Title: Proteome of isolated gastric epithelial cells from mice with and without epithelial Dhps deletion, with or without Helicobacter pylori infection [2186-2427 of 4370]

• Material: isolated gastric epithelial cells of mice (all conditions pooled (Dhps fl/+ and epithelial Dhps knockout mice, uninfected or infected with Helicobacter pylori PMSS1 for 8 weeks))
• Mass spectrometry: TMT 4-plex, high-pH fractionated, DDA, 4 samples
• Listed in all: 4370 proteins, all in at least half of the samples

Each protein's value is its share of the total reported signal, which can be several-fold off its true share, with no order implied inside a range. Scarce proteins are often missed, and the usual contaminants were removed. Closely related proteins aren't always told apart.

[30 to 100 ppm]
• Adk Adenosine kinase
• Arglu1 Arginine and glutamate-rich protein 1
• Cdc5l Cell division cycle 5-like protein
• Cog1 Conserved oligomeric Golgi complex subunit 1
• Cops4 COP9 signalosome complex subunit 4
• Ctcf Transcriptional repressor CTCF
• Cyp2c37 Cytochrome P450 2C37
• Dis3 Exosome complex exonuclease RRP44
• Eif2ak2 Interferon-induced, double-stranded RNA-activated protein kinase
• Evpl Envoplakin
• Exoc1 Exocyst complex component 1
• Fcho2 F-BAR domain only protein 2
• Guk1 Guanylate kinase
• Ik Protein Red
• Isyna1 Inositol-3-phosphate synthase 1
• Itgav Integrin alpha-V
• Lactb2 Endoribonuclease LACTB2
• Mospd2 Motile sperm domain-containing protein 2
• Mrpl17 Large ribosomal subunit protein bL17m
• Mrto4 mRNA turnover protein 4 homolog
• Ngly1 Peptide-N(4)-(N-acetyl-beta-glucosaminyl)asparagine amidase
• Nhlrc2 NHL repeat-containing protein 2
• Ppp1ca Serine/threonine-protein phosphatase PP1-alpha catalytic subunit
• Prxl2a Peroxiredoxin-like 2A
• Rab43 Ras-related protein Rab-43
• Scamp3 Secretory carrier-associated membrane protein 3
• Scamp4 Secretory carrier-associated membrane protein 4
• Sdf2l1 Stromal cell-derived factor 2-like protein 1
• Sec11c Signal peptidase complex catalytic subunit SEC11C
• Slc4a4 Electrogenic sodium bicarbonate cotransporter 1
• Slc7a8 Large neutral amino acids transporter small subunit 2
• Smad2 Mothers against decapentaplegic homolog 2
• Tnpo3 Transportin-3
• Vmp1 Vacuole membrane protein 1

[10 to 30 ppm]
• Abraxas2 BRISC complex subunit Abraxas 2
• Acap2 Arf-GAP with coiled-coil, ANK repeat and PH domain-containing protein 2
• Acox3 Peroxisomal acyl-coenzyme A oxidase 3
• Acsl4 Long-chain-fatty-acid--CoA ligase 4
• Actr10 Actin-related protein 10
• Actr1b Beta-centractin
• Adprh ADP-ribosylhydrolase ARH1
• Amacr Alpha-methylacyl-CoA racemase
• Ap2s1 AP-2 complex subunit sigma
• Ap3s1 AP-3 complex subunit sigma-1
• Apeh Acylamino-acid-releasing enzyme
• Apoe Apolipoprotein E
• Arfip2 Arfaptin-2
• Arhgap5 Rho GTPase-activating protein 5
• Arl3 ADP-ribosylation factor-like protein 3
• Arl8a ADP-ribosylation factor-like protein 8A
• As3mt Arsenite methyltransferase
• Atic Bifunctional purine biosynthesis protein ATIC
• Atp7a Copper-transporting ATPase 1
• Atpaf2 ATP synthase mitochondrial F1 complex assembly factor 2
• Bcl2l14 Apoptosis facilitator Bcl-2-like protein 14
• Btf3 Transcription factor BTF3
• Capn6 Calpain-6
• Capn8 Calpain-8
• Card19 Caspase recruitment domain-containing protein 19
• Ccdc22 Coiled-coil domain-containing protein 22
• Cd44 CD44 antigen
• Chchd7 Coiled-coil-helix-coiled-coil-helix domain-containing protein 7
• Clmn Calmin
• Cma1 Chymase
• Cog3 Conserved oligomeric Golgi complex subunit 3
• Ctps2 CTP synthase 2
• Ctsa Lysosomal protective protein
• Cux1 Protein CASP
• Cyp2j6 Cytochrome P450 2J6
• Cyp3a11 Cytochrome P450 3A11
• Dars2 Aspartate--tRNA ligase, mitochondrial
• Dbnl Drebrin-like protein
• Dcn Decorin
• Ddi2 Protein DDI1 homolog 2
• Decr2 Peroxisomal 2,4-dienoyl-CoA reductase [(3E)-enoyl-CoA-producing]
• Defa24 Alpha-defensin 24
• Deptor DEP domain-containing mTOR-interacting protein
• Dym Dymeclin
• Ebna1bp2 Probable rRNA-processing protein EBP2
• Eef1e1 Eukaryotic translation elongation factor 1 epsilon-1
• Eefsec Selenocysteine-specific elongation factor
• Egfr Epidermal growth factor receptor
• Eif1a Eukaryotic translation initiation factor 1A
• Elmo1 Engulfment and cell motility protein 1
• Endog Endonuclease G, mitochondrial
• Eps8l3 Epidermal growth factor receptor kinase substrate 8-like protein 3
• Ern2 Serine/threonine-protein kinase/endoribonuclease IRE2
• Esrrg Estrogen-related receptor gamma
• Etfrf1 Electron transfer flavoprotein regulatory factor 1
• Faf1 FAS-associated factor 1
• Fam210b Protein FAM210B, mitochondrial
• Fam241b Protein FAM241B
• Fam98a Protein FAM98A
• Fdft1 Squalene synthase
• Fga Fibrinogen alpha chain
• Fip1l1 Pre-mRNA 3'-end-processing factor FIP1
• Ftsj3 pre-rRNA 2'-O-ribose RNA methyltransferase FTSJ3
• Fuca2 Plasma alpha-L-fucosidase
• Gale UDP-glucose 4-epimerase
• Gfus GDP-L-fucose synthase
• Glrx Glutaredoxin-1
• Gnb1 Guanine nucleotide-binding protein G(I)/G(S)/G(T) subunit beta-1
• Gsk3b Glycogen synthase kinase-3 beta
• Gxylt1 Glucoside xylosyltransferase 1
• Hcfc1 Host cell factor 1
• Hdac2 Histone deacetylase 2
• Hnrnpul1 Heterogeneous nuclear ribonucleoprotein U-like protein 1
• Hsd11b1 11-beta-hydroxysteroid dehydrogenase 1
• Hspa14 Heat shock 70 kDa protein 14
• Hspb1 Heat shock protein beta-1
• Ide Insulin-degrading enzyme
• Irf3 Interferon regulatory factor 3
• Kif13a Kinesin-like protein KIF13A
• Lemd3 Inner nuclear membrane protein Man1
• Lman2l VIP36-like protein
• Lpcat2 Lysophosphatidylcholine acyltransferase 2
• Lpl Lipoprotein lipase
• Lrrc1 Leucine-rich repeat-containing protein 1
• Lrrc40 Leucine-rich repeat-containing protein 40
• Luc7l3 Luc7-like protein 3
• Lypla2 Acyl-protein thioesterase 2
• Marcks Myristoylated alanine-rich C-kinase substrate
• Me3 NADP-dependent malic enzyme, mitochondrial
• Mfap4 Microfibril-associated glycoprotein 4
• Misp Mitotic interactor and substrate of PLK1
• Mki67 Proliferation marker protein Ki-67
• Mob2 MOB kinase activator 2
• Mrpl19 Large ribosomal subunit protein bL19m
• Mrpl2 Large ribosomal subunit protein uL2m
• Mrpl22 Large ribosomal subunit protein uL22m
• Mrpl30 Large ribosomal subunit protein uL30m
• Mrpl37 Large ribosomal subunit protein mL37
• Mrps17 Small ribosomal subunit protein uS17m
• Mrps2 Small ribosomal subunit protein uS2m
• Mrps25 Small ribosomal subunit protein mS25
• Mrps6 Small ribosomal subunit protein bS6m
• Mrs2 Magnesium transporter MRS2 homolog, mitochondrial
• Mtap S-methyl-5'-thioadenosine phosphorylase
• Mtmr6 Phosphatidylinositol-3,5-bisphosphate 3-phosphatase MTMR6
• Naa35 N-alpha-acetyltransferase 35, NatC auxiliary subunit
• Nap1l4 Nucleosome assembly protein 1-like 4
• Naxe NAD(P)H-hydrate epimerase
• Ndufab1 Acyl carrier protein, mitochondrial
• Ndufaf7 Protein arginine methyltransferase NDUFAF7, mitochondrial
• Nipbl Nipped-B-like protein
• Nol6 Nucleolar protein 6
• Nras GTPase NRas
• Nt5c2 Cytosolic purine 5'-nucleotidase
• Nudt19 Acyl-coenzyme A diphosphatase NUDT19
• Osbpl2 Oxysterol-binding protein-related protein 2
• Osbpl8 Oxysterol-binding protein-related protein 8
• Oxa1l Mitochondrial inner membrane protein OXA1L
• P01878 Ig alpha chain C region
• Pafah1b1 Platelet-activating factor acetylhydrolase IB subunit beta
• Pakap PALM2-AKAP2 fusion protein
• Pck2 Phosphoenolpyruvate carboxykinase [GTP], mitochondrial
• Pcyt2 Ethanolamine-phosphate cytidylyltransferase
• Pdzd11 PDZ domain-containing protein 11
• Peds1 Plasmanylethanolamine desaturase 1
• Pelp1 Proline-, glutamic acid- and leucine-rich protein 1
• Pex14 Peroxisomal membrane protein PEX14
• Polr2c DNA-directed RNA polymerase II subunit RPB3
• Ppcs Phosphopantothenate--cysteine ligase
• Ppid Peptidyl-prolyl cis-trans isomerase D
• Ppil1 Peptidyl-prolyl cis-trans isomerase-like 1
• Ppox Protoporphyrinogen oxidase
• Prkar1a cAMP-dependent protein kinase type I-alpha regulatory subunit
• Prkca Protein kinase C alpha type
• Prp4k Serine/threonine-protein kinase PRP4 homolog
• Prpf4 U4/U6 small nuclear ribonucleoprotein Prp4
• Prune1 Exopolyphosphatase PRUNE1
• Psma2 Proteasome subunit alpha type-2
• Psmb7 Proteasome subunit beta type-7
• Psme3 Proteasome activator complex subunit 3
• Ptgfrn Prostaglandin F2 receptor negative regulator
• Ptpn23 Tyrosine-protein phosphatase non-receptor type 23
• Rab24 Ras-related protein Rab-24
• Rab31 Ras-related protein Rab-31
• Rab3gap1 Rab3 GTPase-activating protein catalytic subunit
• Rab8b Ras-related protein Rab-8B
• Rap1gds1 Rap1 GTPase-GDP dissociation stimulator 1
• Rbbp9 Serine hydrolase RBBP9
• Rbm8a RNA-binding protein 8A
• Rimoc1 RAB7A-interacting MON1-CCZ1 complex subunit 1
• Rnf14 E3 ubiquitin-protein ligase RNF14
• Rnps1 RNA-binding protein with serine-rich domain 1
• Rplp1 Large ribosomal subunit protein P1
• Rraga Ras-related GTP-binding protein A
• Rrp12 RRP12-like protein
• Sar1a Small COPII coat GTPase SAR1A
• Saraf Store-operated calcium entry-associated regulatory factor
• Sart1 U4/U6.U5 tri-snRNP-associated protein 1
• Sdcbp2 Syntenin-2
• Sephs2 Selenide, water dikinase 2
• Serpinc1 Antithrombin-III
• Skic8 Superkiller complex protein 8
• Slc25a42 Mitochondrial coenzyme A transporter SLC25A42
• Slc26a2 Sulfate transporter
• Slc30a7 Zinc transporter 7
• Slc35a1 CMP-sialic acid transporter
• Slc35c1 GDP-fucose transporter 1
• Slc39a11 Zinc transporter ZIP11
• Slc44a1 Choline transporter-like protein 1
• Slc44a4 Choline transporter-like protein 4
• Smpd4 Sphingomyelin phosphodiesterase 4
• Snap23 Synaptosomal-associated protein 23
• Snx12 Sorting nexin-12
• Stim2 Stromal interaction molecule 2
• Stx8 Syntaxin-8
• Surf6 Surfeit locus protein 6
• Syngr2 Synaptogyrin-2
• Syvn1 E3 ubiquitin-protein ligase synoviolin
• Taok3 Serine/threonine-protein kinase TAO3
• Tex264 Testis-expressed protein 264 homolog
• Thoc2 THO complex subunit 2
• Tjp3 Tight junction protein ZO-3
• Tkfc Triokinase/FMN cyclase
• Tm9sf1 Transmembrane 9 superfamily member 1
• Tmem126a Transmembrane protein 126A
• Tmem161b Transmembrane protein 161B
• Tmem19 Transmembrane protein 19
• Tmem208 Transmembrane protein 208
• Tmem70 Transmembrane protein 70, mitochondrial
• Tpmt Thiopurine S-methyltransferase
• Tpp1 Tripeptidyl-peptidase 1
• Tra2a Transformer-2 protein homolog alpha
• Txnl1 Thioredoxin-like protein 1
• Txnrd2 Thioredoxin reductase 2, mitochondrial
• Ube2d3 Ubiquitin-conjugating enzyme E2 D3
• Ube2i SUMO-conjugating enzyme UBC9
• Uchl5 Ubiquitin carboxyl-terminal hydrolase isozyme L5
• Ugt2b17 UDP-glucuronosyltransferase 2B17
• Vps33a Vacuolar protein sorting-associated protein 33A
• Vps51 Vacuolar protein sorting-associated protein 51 homolog
• Vrk1 Serine/threonine-protein kinase VRK1
• Wdr46 WD repeat-containing protein 46
• Wdr82 WD repeat-containing protein 82
• Xpnpep1 Xaa-Pro aminopeptidase 1
• Xpo5 Exportin-5
• Ybx1 Y-box-binding protein 1
• Ythdf3 YTH domain-containing family protein 3
• Znf22 Zinc finger protein 22